Y119C1B.9 – Ig-like domain-containing protein, Caenorhabditis elegans

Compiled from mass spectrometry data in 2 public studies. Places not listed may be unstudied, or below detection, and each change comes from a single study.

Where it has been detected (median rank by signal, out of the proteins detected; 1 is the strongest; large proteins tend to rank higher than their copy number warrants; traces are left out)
* L4 larva	no. 2000 of 6000 (1 study)
* whole body	no. 2400 of 5800 (2 studies, 1500 to 3200)

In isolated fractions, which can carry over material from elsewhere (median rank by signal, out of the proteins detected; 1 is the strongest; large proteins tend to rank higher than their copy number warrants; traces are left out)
* L4 larva, mitochondria	no. 1500 of 5900 (1 study)